# Cyp17a1 (Steroid 17-alpha-hydroxylase/17,20 lyase), Rattus norvegicus

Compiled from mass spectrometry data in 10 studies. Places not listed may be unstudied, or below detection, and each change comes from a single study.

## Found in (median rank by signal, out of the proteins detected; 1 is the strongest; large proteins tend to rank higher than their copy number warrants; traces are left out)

• ovary; no. 180 of 2400 (1 study)
• testis; no. 400 of 3000 (4 studies, 230 to 490)
• liver; no. 1400 of 3500 (3 studies, 270 to 2400)

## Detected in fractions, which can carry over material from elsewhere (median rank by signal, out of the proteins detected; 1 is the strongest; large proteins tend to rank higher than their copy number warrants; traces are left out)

• liver, microsomes; no. 1000 of 5400 (1 study)

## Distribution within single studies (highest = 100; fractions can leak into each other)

• testis 100

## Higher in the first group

• liver of rats; ZSF1 obese HFpEF vs WKY control: 3.6x (n=5)

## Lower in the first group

• liver microsomal fraction of adult male Wistar rats; amphetamine (4 mg/kg daily, 10 days) vs saline control: 3.1x (n=3)
• liver microsomal fraction of adult male Wistar rats; morphine (10 mg/kg daily, 10 days) vs saline control: 3.2x (n=3)

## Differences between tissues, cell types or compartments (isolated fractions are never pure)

• Rattus norvegicus; testis vs liver, both fresh frozen: quantified only in testis frozen (n=4)
• Rattus norvegicus; testis vs kidney: quantified only in testis (n=4)